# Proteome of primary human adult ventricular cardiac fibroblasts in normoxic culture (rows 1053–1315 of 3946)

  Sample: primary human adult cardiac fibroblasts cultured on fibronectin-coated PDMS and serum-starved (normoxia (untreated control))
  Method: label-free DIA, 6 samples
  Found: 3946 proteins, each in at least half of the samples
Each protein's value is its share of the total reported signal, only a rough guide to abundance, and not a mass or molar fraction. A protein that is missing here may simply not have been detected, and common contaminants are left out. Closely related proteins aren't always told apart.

Gene,Amount (%)
PALM,0.014
AIMP2,0.014
UCHL3,0.014
SET,0.014
ENAH,0.014
AP1M1,0.014
POFUT1,0.013
DPP7,0.013
GET3,0.013
DECR1,0.013
CDH13,0.013
CCN2,0.013
NDUFA9,0.013
VAPB,0.013
HLA-B,0.013
COPS3,0.013
FKBP4,0.013
EMP3,0.013
SUGT1,0.013
RPLP2,0.013
HSPB8,0.013
HAGH,0.013
MTCH1,0.013
CSNK2B,0.013
NID2,0.013
GFUS,0.013
PFKL,0.013
GSPT2,0.013
DCTD,0.013
ARL1,0.013
HMOX1,0.013
CUTA,0.013
CD248,0.013
GSTM2,0.013
HNRNPH2,0.013
SNRPA1,0.013
FLOT1,0.013
KARS1,0.013
GALNT2,0.013
COX5A,0.013
DCTN3,0.013
TAPBP,0.013
EIF1AX,0.013
APEH,0.013
NECAP2,0.013
SLC25A11,0.013
EIF3C,0.013
GLRX3,0.013
TMOD3,0.013
RPL36AL,0.013
CEMIP,0.013
HPRT1,0.013
NIPSNAP3A,0.013
LRRC47,0.013
MAN2B1,0.013
COPZ1,0.013
CIAPIN1,0.013
MTCH2,0.013
OCIAD1,0.013
PAFAH1B1,0.013
NSFL1C,0.013
SNX18,0.013
LAMB1,0.013
AKAP12,0.013
DDT,0.013
NMT1,0.013
NUDC,0.012
EPRS1,0.012
NAP1L4,0.012
SMPD1,0.012
LYZ,0.012
PDXK,0.012
EBP,0.012
HPCAL1,0.012
CAMK2D,0.012
DCN,0.012
ATP6V1G1,0.012
CTNND1,0.012
PRPS1,0.012
ALDH1B1,0.012
PAICS,0.012
AK2,0.012
RBM14,0.012
PEPD,0.012
ALDH18A1,0.012
CSK,0.012
PSMD9,0.012
CACYBP,0.012
ACSL3,0.012
SDCBP,0.012
GNPDA1,0.012
GALK1,0.012
PAPSS2,0.012
CAP2,0.012
ACO2,0.012
TP53I3,0.012
IDH2,0.012
SP100,0.012
PPP2R2A,0.012
AARS1,0.012
GSDME,0.012
HNRNPF,0.012
RAB23,0.012
CBR3,0.012
PIN1,0.012
NUP93,0.012
GPS1,0.012
PABPC4,0.012
RPS6KA3,0.012
LRPPRC,0.012
ACAT1,0.012
FUCA1,0.012
NHLRC3,0.012
YBX3,0.012
NHERF2,0.012
COPS2,0.012
IMPA1,0.012
SH3GLB1,0.012
U2AF1,0.012
LPP,0.012
PCNA,0.012
IDH3A,0.012
NAMPT,0.012
AK3,0.012
BTF3,0.011
RAB1A,0.011
VPS4B,0.011
TBCB,0.011
XPNPEP1,0.011
SGPL1,0.011
DAZAP1,0.011
DTD1,0.011
LOXL2,0.011
UBE2M,0.011
TMX1,0.011
PLEC,0.011
YIF1A,0.011
RECQL,0.011
EIF4E,0.011
YKT6,0.011
RBBP7,0.011
MGLL,0.011
MICAL2,0.011
LNPEP,0.011
NPLOC4,0.011
NRAS/HRAS,0.011
PTPN1,0.011
RAB21,0.011
PPP2R5D,0.011
LIPA,0.011
PRKCA,0.011
NDUFV2,0.011
SRI,0.011
NUDT21,0.011
HHIP,0.011
POFUT2,0.011
FAM120A,0.011
DYNLL1/DYNLL2,0.011
GDF15,0.011
ACAA2,0.011
FUS,0.011
NCSTN,0.011
EMC2,0.011
UQCRC1,0.011
PHPT1,0.011
ALDH2,0.011
SRPRB,0.011
STT3B,0.011
EIF3I,0.011
TRA2B,0.011
TJP1,0.011
STAT3,0.011
ADSS2,0.011
PMM2,0.011
FAM114A2,0.011
EIF4G2,0.011
TIGAR,0.011
NIT2,0.011
ADK,0.011
PRKAA1,0.011
COL4A1,0.011
HMGA1,0.011
GLRX,0.011
STXBP1,0.011
EIF3M,0.011
PIGS,0.011
CAPRIN1,0.011
OSBPL8,0.011
MAGOHB,0.011
PDGFRB,0.011
FKBP11,0.011
ATP2B4,0.011
ITGB5,0.011
EMC7,0.01
SF1,0.01
DDAH1,0.01
PRPF19,0.01
ABCD3,0.01
TIA1/TIAL1,0.01
UBXN6,0.01
C11orf68,0.01
NDUFS8,0.01
SUCLG1,0.01
SAMM50,0.01
IGFBP5,0.01
CLINT1,0.01
EMC1,0.01
EHD4,0.01
UBE2V2,0.01
TNKS1BP1,0.01
FBLL1/FBL,0.01
PQBP1,0.01
COL18A1,0.01
PRMT5,0.01
FKBP7,0.01
TIPRL,0.01
POSTN,0.01
MESD,0.01
PYCR1,0.01
GLG1,0.01
LAMTOR1,0.01
FBLN2,0.01
SERPINF1,0.01
LMNB1,0.01
WDR82,0.01
CHMP4B,0.01
TM9SF3,0.01
PREP,0.01
LRRC32,0.01
FUBP3,0.01
SNRNP70,0.01
NHERF1,0.01
CAT,0.01
CAMK2B/CAMK2G/CAMK2D,0.01
SEC61A1,0.01
HGS,0.01
PDHB,0.01
FARSA,0.01
LANCL1,0.01
AP1B1,0.01
LOX,0.01
UQCRC2,0.01
SCCPDH,0.01
MAGT1,0.01
TMEM106B,0.0099
IARS1,0.0099
ITGA2,0.0099
DERL1,0.0099
DPP3,0.0099
CRKL,0.0099
ESYT2,0.0098
PDCD6,0.0098
GIPC1,0.0098
CNP,0.0098
MT-CO2,0.0098
EIF3J,0.0098
ITGA11,0.0098
PABPN1,0.0098
HLA-H/HLA-A,0.0098
SFXN3,0.0098
GPX7,0.0098
RBM39,0.0098
H1-0,0.0098